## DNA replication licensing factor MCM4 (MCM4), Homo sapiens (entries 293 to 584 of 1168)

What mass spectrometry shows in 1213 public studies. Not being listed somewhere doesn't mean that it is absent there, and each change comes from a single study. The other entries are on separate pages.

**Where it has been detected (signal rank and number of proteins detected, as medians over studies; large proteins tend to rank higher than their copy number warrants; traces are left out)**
iPSC-derived cardiomyocyte differentiation culture  no. 540 of 4400 (1 study)
U251 cells  no. 600 of 5400 (3 studies, 460 to 630)
RH36 cells  no. 530 of 4300 (1 study)
BxPC-3 cells  no. 470 of 3300 (3 studies, 470 to 660)
neuroblastoma cells  no. 430 of 2700 (2 studies, 140 to 710)
HSC-6 cells  no. 470 of 3200 (1 study)
dermal microvascular endothelial cells  no. 680 of 6700 (2 studies, 620 to 740)
UPMM3 cells  no. 480 of 3200 (1 study)
SUIT-2 cells  no. 420 of 2500 (1 study)
BT-474 cells  no. 640 of 5800 (4 studies, 390 to 900)
SK-N-SH cells (Homo sapiens with Japanese encephalitis virus)  no. 480 of 3200 (1 study)
MelJuSo cells  no. 600 of 5000 (2 studies, 560 to 640)
VCaP cells  no. 670 of 6300 (2 studies, 520 to 830)
Calu-3 cells  no. 730 of 7400 (2 studies, 300 to 1200)
CD4+ CAR-T cells  no. 610 of 5100 (1 study)
OKF6/TERT1 cells  no. 550 of 4100 (1 study)
iPSC-derived myoblasts  no. 640 of 5700 (1 study)
Capan-2 cells  no. 520 of 3700 (2 studies, 350 to 680)
HFE cells  no. 350 of 1700 (1 study)
T24 cells  no. 560 of 4400 (4 studies, 300 to 1100)
frontal lobe  no. 470 of 3000 (1 study)
SQ20B cells  no. 490 of 3200 (1 study)
SK-N-SH cells (Homo sapiens with West Nile virus)  no. 490 of 3200 (1 study)
HT-1080 cells  no. 620 of 5000 (5 studies, 350 to 1300)
EBC-1 cells  no. 620 of 5000 (2 studies, 590 to 640)
SK-MEL-239 cells  no. 600 of 4700 (1 study)
SK-N-SH cells  no. 500 of 3300 (1 study)
H1299 cells  no. 750 of 7300 (3 studies, 560 to 830)
HK-2 cells  no. 600 of 4600 (2 studies, 380 to 810)
iPSC-derived neural stem cells (Homo sapiens with Dengue virus)  no. 340 of 1500 (1 study)
NBL-S cells  no. 550 of 3900 (1 study)
HBEC3-KT cells  no. 600 of 4600 (1 study)
iPSC-derived neural stem cells (Homo sapiens with Zika virus)  no. 340 of 1500 (1 study)
WM239A cells  no. 760 of 7200 (1 study)
LUHMES cells  no. 620 of 4700 (2 studies, 590 to 650)
NCI-H929 cells  no. 830 of 8500 (1 study)
HT-29 cells  no. 760 of 7100 (6 studies, 230 to 1600)
NCI-H838 cells  no. 510 of 3100 (1 study)
OVCAR-3 cells  no. 780 of 7300 (3 studies, 740 to 810)
EGI-1 cells  no. 690 of 5800 (1 study)
osteoblasts  no. 770 of 7100 (1 study)
A375 cells  no. 690 of 5600 (16 studies, middle half 450 to 960)
JHOC-5 cells  no. 760 of 6900 (2 studies, 670 to 850)
H1975 cells  no. 510 of 3000 (1 study)
breast cell lines  no. 450 of 2300 (1 study)
SNU-423 cells  no. 750 of 6600 (1 study)
RD cells  no. 820 of 7700 (2 studies, 790 to 840)
AML blasts  no. 710 of 5800 (2 studies, 420 to 1000)
medulloblastoma tumor  no. 860 of 8300 (1 study)
SW1710 cells  no. 480 of 2500 (1 study)
H1688 cells  no. 440 of 2200 (1 study)
A549 cells (Homo sapiens with Severe acute respiratory syndrome coronavirus 2)  no. 600 of 4100 (4 studies, 370 to 750)
H441 cells  no. 830 of 7600 (3 studies, 430 to 880)
HPNE cells  no. 670 of 4900 (1 study)
pancreatic cancer cells  no. 760 of 6300 (3 studies, 450 to 940)
IMR-32 cells  no. 540 of 3200 (1 study)
H1944 cells  no. 500 of 2700 (1 study)
NUGC cells  no. 460 of 2200 (1 study)
BT-20 cells  no. 750 of 6000 (2 studies, 300 to 1200)
Calu-3 cells (Homo sapiens with Severe acute respiratory syndrome coronavirus 2)  no. 830 of 7400 (4 studies, 350 to 1200)
vertebra  no. 740 of 5700 (1 study)
iPSC-derived astrocytes (Homo sapiens with JC polyomavirus)  no. 850 of 7600 (1 study)
bone marrow stromal stem cells  no. 600 of 3700 (1 study)
VM-Cub-1 cells  no. 480 of 2400 (1 study)
pelvis  no. 730 of 5400 (1 study)
H4 cells  no. 710 of 5100 (1 study)
ACH-3P cells  no. 510 of 2600 (1 study)
BeWo b30 cells  no. 640 of 4000 (1 study)
BEAS-2B cells  no. 510 of 2500 (3 studies, 430 to 710)
testis  no. 780 of 5700 (1 study)
Panc-1 cells  no. 770 of 5600 (8 studies, middle half 550 to 1100)
MDA-MB-231 cells  no. 690 of 4500 (35 studies, middle half 510 to 1100)
AMO-1 cells  no. 650 of 3900 (2 studies, 270 to 1000)
SF188 cells  no. 540 of 2800 (1 study)
HCC827 cells  no. 700 of 4500 (2 studies, 400 to 990)
WPMY-1 cells  no. 580 of 3100 (1 study)
HPDE cells  no. 530 of 2500 (1 study)
HFFF-TERT fibroblasts (Homo sapiens with Human betaherpesvirus 5)  no. 870 of 7000 (2 studies, 800 to 940)
HaCaT cells  no. 520 of 2500 (9 studies, middle half 420 to 740)
NCI-H23 cells  no. 770 of 5400 (2 studies, 260 to 1300)
enteroids  no. 840 of 6300 (1 study)
SNU-475 cells  no. 340 of 1000 (1 study)
urothelial cells (Homo sapiens with BK polyomavirus)  no. 920 of 7500 (1 study)
tumor  no. 840 of 6200 (1 study)
LNCaP cells  no. 750 of 5000 (8 studies, middle half 550 to 920)
Huh7 xenograft tumor (Homo sapiens with Mus musculus)  no. 710 of 4400 (1 study)
U-87 MG cells  no. 770 of 5200 (4 studies, 410 to 1700)
diffuse intrinsic pontine glioma cells  no. 540 of 2600 (1 study)
urothelial cells  no. 930 of 7500 (1 study)
T47D cells  no. 700 of 4300 (8 studies, middle half 390 to 1100)
OE33 cells  no. 730 of 4600 (2 studies, 370 to 1100)
KM12C cells  no. 900 of 6800 (1 study)
SW1463 cells  no. 1000 of 8600 (1 study)
OE19 cells  no. 620 of 3200 (1 study)
HD-MB03 cells  no. 720 of 4300 (2 studies, 710 to 740)
PC-3 cells  no. 840 of 5800 (10 studies, middle half 610 to 1100)
pericytes (Homo sapiens with Human immunodeficiency virus 1 with Severe acute respiratory syndrome coronavirus 2)  no. 890 of 6500 (1 study)
N/TERT keratinocytes  no. 750 of 4700 (1 study)
brainstem organoids  no. 600 of 3000 (1 study)
HBLAK cells  no. 540 of 2400 (1 study)
MKN cells  no. 520 of 2200 (1 study)
MCF7-TR cells  no. 630 of 3100 (1 study)
BT12 cells  no. 540 of 2400 (1 study)
pericytes  no. 910 of 6500 (1 study)
HPAF-II cells  no. 590 of 2700 (3 studies, 540 to 1100)
low-grade serous ovarian carcinoma cell lines  no. 850 of 5500 (1 study)
LN-18 cells  no. 550 of 2300 (1 study)
HepAD38 cells  no. 760 of 4400 (1 study)
MNT-1 cells  no. 880 of 5800 (2 studies, 150 to 1600)
iPSC-derived neural cells  no. 1100 of 8300 (1 study)
RPE1 cells  no. 640 of 3000 (5 studies, 510 to 1800)
thymus  no. 640 of 3100 (1 study)
MFM223 and MDA-MB-231 cells  no. 980 of 6900 (1 study)
N/TERT-1 keratinocytes  no. 980 of 6900 (1 study)
breast  no. 900 of 5900 (1 study)
SK-N-BE(2)-C cells  no. 810 of 4700 (1 study)
LPS141 cells  no. 960 of 6600 (1 study)
trophoblast stem cells  no. 860 of 5200 (2 studies, 700 to 1000)
HMy2.C1R cells  no. 1100 of 7700 (1 study)
pericytes (Homo sapiens with Severe acute respiratory syndrome coronavirus 2)  no. 980 of 6500 (1 study)
AsPC-1 cells  no. 780 of 4000 (3 studies, 660 to 1400)
CaOV3 cells  no. 870 of 5000 (1 study)
urothelial tumor cells  no. 750 of 3700 (1 study)
triple-negative breast cancer cells  no. 590 of 2300 (1 study)
cerebral organoids  no. 940 of 5700 (8 studies, middle half 450 to 1200)
BE(2)-C cells  no. 920 of 5400 (2 studies, 680 to 1200)
blastocyst  no. 950 of 5800 (1 study)
pancreatic duct-like organoids  no. 910 of 5200 (2 studies, 730 to 1100)
ES-2 cells  no. 890 of 4800 (1 study)
SK-BR-3 cells  no. 950 of 5600 (3 studies, 540 to 2100)
melanoma  no. 1100 of 7300 (3 studies, 710 to 2500)
CD8+ T cells  no. 590 of 2100 (2 studies, 400 to 790)
patient-derived tumoroids  no. 1000 of 6600 (1 study)
podocytes  no. 670 of 2700 (2 studies, 550 to 800)
fibroblasts  no. 990 of 5700 (6 studies, 570 to 2500)
tonsil  no. 930 of 5000 (1 study)
bone marrow mesenchymal stem cells  no. 980 of 5500 (2 studies, 600 to 1300)
H1792 cells  no. 710 of 2900 (1 study)
HFFF2 cells (Homo sapiens with Human betaherpesvirus 5)  no. 1100 of 6800 (1 study)
teratoma  no. 770 of 3400 (1 study)
pluripotent stem cell-derived neurons  no. 840 of 4100 (1 study)
HFF-1 cells (Homo sapiens with Human betaherpesvirus 5)  no. 940 of 5100 (1 study)
differentiated neural progenitor cells  no. 1000 of 5900 (1 study)
MEG-01 cells  no. 1100 of 7300 (2 studies, 380 to 1900)
gingival epithelial cells  no. 460 of 1100 (1 study)
bone marrow  no. 850 of 3800 (2 studies, 720 to 970)
NIH:OVCAR-3 cells  no. 970 of 4900 (1 study)
SCC-25 cells  no. 790 of 3300 (1 study)
brain microvascular endothelial cells  no. 970 of 4900 (5 studies, 740 to 1400)
colon organoids  no. 810 of 3300 (3 studies, 430 to 930)
UPMD2 cells  no. 790 of 3200 (1 study)
myoblasts  no. 630 of 2000 (1 study)
dental pulp stem cells  no. 930 of 4400 (1 study)
stem cell-derived islets  no. 980 of 4700 (1 study)
SNU-387 cells  no. 1100 of 6300 (2 studies, 690 to 1600)
BT40 cells  no. 980 of 4600 (1 study)
colorectal cancer organoids  no. 1100 of 6200 (3 studies, 220 to 1100)
CHLA-266 cells  no. 750 of 2700 (1 study)
IMR-90 cells  no. 1300 of 7500 (1 study)
KM12SM cells  no. 1200 of 6700 (1 study)
cancer-associated fibroblasts  no. 1200 of 6700 (2 studies, 870 to 1500)
OSU-CLL cells  no. 420 of 840 (1 study)
RCC4 cells  no. 1200 of 6300 (1 study)
C-33 A cells  no. 550 of 1400 (1 study)
Huh-7 Lunet cells  no. 770 of 2700 (1 study)
KURAMOCHI cells  no. 1100 of 5100 (1 study)
HEK293T cells (Homo sapiens with Human immunodeficiency virus 2)  no. 430 of 820 (1 study)
astrocytes (Homo sapiens with Human immunodeficiency virus 1 with Severe acute respiratory syndrome coronavirus 2)  no. 1100 of 5600 (1 study)
HepG2 cells  no. 1200 of 6000 (20 studies, middle half 830 to 1600)
Caki-1 cells  no. 630 of 1700 (2 studies, 530 to 730)
Huh7 cells (Homo sapiens with Poliovirus)  no. 650 of 1800 (1 study)
HMEC-1 cells  no. 890 of 3300 (1 study)
A375R cells  no. 1200 of 5600 (1 study)
urothelial tumoroids  no. 960 of 3800 (1 study)
glioblastoma stem cells  no. 840 of 2900 (2 studies, 560 to 1100)
lung microvascular endothelial cells  no. 1000 of 4600 (1 study)
SK-HEP-1 cells  no. 940 of 3600 (1 study)
ARPE-19 cells  no. 1300 of 6600 (2 studies, 1000 to 1500)
mesenchymal stem cells  no. 1300 of 6900 (2 studies, 1100 to 1500)
iPSC-derived cardiomyocytes  no. 1100 of 4600 (8 studies, middle half 670 to 1400)
epidermis  no. 820 of 2600 (1 study)
NCI-H292 cells  no. 720 of 2000 (1 study)
PC-3 and PC-3M cells  no. 830 of 2600 (1 study)
endothelial cells  no. 1100 of 4300 (1 study)
pancreatic cancer cell lines  no. 960 of 3500 (1 study)
mesangial cells  no. 1400 of 6800 (1 study)
MRC-5 cells  no. 980 of 3500 (1 study)
hTERT-BJ-5ta fibroblasts  no. 790 of 2300 (1 study)
HGEK-16 gingival keratinocytes  no. 920 of 3100 (1 study)
SK-MEL-2 cells  no. 1400 of 6600 (1 study)
HGEK-16 gingival keratinocytes (Homo sapiens with Aggregatibacter actinomycetemcomitans)  no. 970 of 3300 (1 study)
Huh7 cells (Homo sapiens with Zika virus)  no. 720 of 1800 (1 study)
Huh7 cells (Homo sapiens with Dengue virus)  no. 720 of 1800 (1 study)
liver sinusoidal endothelial cells  no. 1400 of 6800 (1 study)
HGEK-16 gingival keratinocytes (Homo sapiens with Aggregatibacter aphrophilus with Aggregatibacter actinomycetemcomitans)  no. 990 of 3300 (1 study)
PANC-1 and stellate cell co-culture  no. 820 of 2200 (1 study)
neuroepithelial stem cells  no. 1000 of 3200 (1 study)
HGEK-16 gingival keratinocytes (Homo sapiens with Aggregatibacter aphrophilus)  no. 1000 of 3300 (1 study)
H226 cells  no. 990 of 3100 (1 study)
MCF10A cells  no. 1200 of 4500 (10 studies, middle half 810 to 1500)
skull bone marrow  no. 1200 of 4300 (1 study)
meibomian gland carcinoma cells  no. 1100 of 3800 (1 study)
astrocytes (Homo sapiens with Severe acute respiratory syndrome coronavirus 2)  no. 1300 of 5600 (1 study)
kidney organoids  no. 1100 of 3800 (2 studies)
skull  no. 1200 of 4200 (2 studies, 870 to 1400)
MDA-MB-436 cells  no. 720 of 1600 (1 study)
RT-112 cells  no. 910 of 2600 (2 studies, 590 to 1200)
intrahepatic cholangiocarcinoma cell lines  no. 930 of 2700 (1 study)
hCMEC/D3 cells  no. 1300 of 5500 (2 studies, 1000 to 1600)
transplanted colon organoids  no. 1200 of 4700 (1 study)
brain organoids (Homo sapiens with Oropouche virus)  no. 1300 of 5200 (1 study)
HCT-15 cells  no. 1400 of 5900 (2 studies, 440 to 2400)
SK-OV-3 cells  no. 1300 of 4800 (3 studies, 910 to 1600)
induced neurons  no. 1500 of 5900 (5 studies, 670 to 2400)
double-positive cells  no. 1400 of 5800 (1 study)
VL-17A cells  no. 1500 of 6100 (1 study)
HUVEC  no. 1600 of 6300 (6 studies, 920 to 2400)
THP-1 cells (Homo sapiens with Mycobacterium marinum)  no. 1100 of 3100 (1 study)
PSN1 cells  no. 1900 of 8900 (1 study)
CuFi-5 cells  no. 1200 of 3700 (1 study)
placenta barrier model  no. 1700 of 7000 (1 study)
jejunal enteroids  no. 1600 of 6700 (1 study)
K029A cells  no. 1600 of 6600 (1 study)
exocrine pancreas parenchyma  no. 1500 of 5900 (1 study)
HFF-1 cells  no. 1400 of 4700 (4 studies, 750 to 1800)
brain endothelial cells  no. 1900 of 8500 (1 study)
lung  no. 1700 of 6700 (4 studies, 980 to 2300)
AGS cells  no. 1500 of 5300 (3 studies, 960 to 1700)
intestinal epithelial cell monolayers  no. 1500 of 5500 (1 study)
colorectal tumor  no. 1300 of 4000 (5 studies, 590 to 2300)
stem cell-derived cardiomyocyte aggregates  no. 1300 of 4000 (1 study)
patient-derived glioblastoma cells  no. 1400 of 4100 (1 study)
umbilical vein endothelial cells  no. 1400 of 4100 (6 studies, 410 to 2300)
iPSC-derived neurons  no. 1800 of 6900 (5 studies, 310 to 3000)
pancreatic stroma  no. 1600 of 5300 (1 study)
aortic smooth muscle cells  no. 1600 of 5300 (1 study)
cholangiocytes  no. 1900 of 7500 (1 study)
skin-derived mast cells  no. 1400 of 4100 (1 study)
trophectoderm stem cells  no. 1200 of 3000 (1 study)
cardiac organoids  no. 1600 of 5200 (2 studies, 1200 to 2100)
iPSC-derived macrophages  no. 2200 of 9100 (1 study)
Hs 766T cells  no. 1200 of 2700 (1 study)
embryo  no. 790 of 1200 (1 study)
ovarian carcinoma  no. 1500 of 4400 (1 study)
HFF-1 cells (Homo sapiens with Monkeypox virus)  no. 1300 of 3000 (1 study)
adipose-derived stem cells  no. 1300 of 3100 (1 study)
aortic endothelial cells  no. 1800 of 6100 (2 studies, 1400 to 2300)
pancreatic neuroendocrine neoplasm  no. 2000 of 7000 (1 study)
breast tumor  no. 1600 of 4600 (5 studies, 1100 to 2500)
dermal lymphatic endothelial cells  no. 1600 of 4600 (1 study)
astrocytes  no. 1500 of 4000 (3 studies, 400 to 1600)
PEO1 cells  no. 1900 of 6300 (1 study)
KGN cells  no. 1500 of 4100 (3 studies, 1100 to 2500)
monocytes  no. 1500 of 3900 (1 study)
H292 cells  no. 990 of 1700 (1 study)
esophagus  no. 1900 of 5800 (3 studies, 610 to 2400)
ovarian tumor  no. 2100 of 7300 (3 studies, 870 to 2400)
skeletal muscle fibers  no. 1300 of 2800 (2 studies, 990 to 1600)
iPSC-derived astrocytes  no. 2000 of 6800 (4 studies, 730 to 2900)
HCC1937 cells  no. 1600 of 4100 (1 study)
germinal vesicle oocytes  no. 2000 of 6000 (1 study)
lung adenocarcinoma cells  no. 2200 of 7100 (2 studies, 120 to 4200)
pleura  no. 1900 of 5500 (1 study)
skin fibroblasts  no. 1700 of 4400 (7 studies, 610 to 2600)
3D bone model  no. 1500 of 3300 (1 study)
metastatic pancreatic ductal adenocarcinoma tumor  no. 2200 of 7000 (1 study)
SUIT-2.028 cells  no. 1100 of 1700 (1 study)
MDA-MB-415 cells  no. 1700 of 4000 (1 study)
dermal fibroblasts  no. 1900 of 5400 (8 studies, middle half 1400 to 3100)
chronic lymphocytic leukemia cells  no. 1600 of 3800 (3 studies, 1600 to 2300)
RMG-1 cells  no. 1400 of 2500 (1 study)
2-cell embryo  no. 2100 of 6100 (1 study)
gastric tumor tissue immune cells  no. 1100 of 1600 (1 study)
1411H cells  no. 1200 of 2100 (1 study)
LGG275 astrocytoma cells  no. 2000 of 5300 (1 study)
midbrain organoids  no. 2200 of 6300 (1 study)
ascending colon  no. 1300 of 2300 (1 study)
olfactory neuroepithelial cells  no. 1500 of 2900 (1 study)
kidney endothelial cells  no. 2600 of 8500 (1 study)
iPSC-derived microglia  no. 2300 of 6700 (2 studies, 1900 to 2600)
cortical organoids  no. 2000 of 4900 (4 studies, 460 to 3000)
bone marrow mesenchymal progenitor cells  no. 1700 of 3500 (1 study)
kidney tubular epithelial cells  no. 2700 of 9200 (1 study)
skin  no. 2000 of 5000 (4 studies, 960 to 3600)
peripheral blood mononuclear cells  no. 2200 of 6100 (4 studies, 1600 to 3100)
oral squamous cell carcinoma  no. 1900 of 4600 (1 study)
endometrium  no. 1800 of 4000 (1 study)
cardiac microtissues  no. 1500 of 2800 (1 study)
retinal pigment epithelium  no. 2500 of 7100 (1 study)
lung tumor  no. 2000 of 4700 (5 studies, 1400 to 2500)
glioblastoma primary cells  no. 1600 of 3200 (1 study)
colorectal adenoma  no. 2100 of 5200 (2 studies)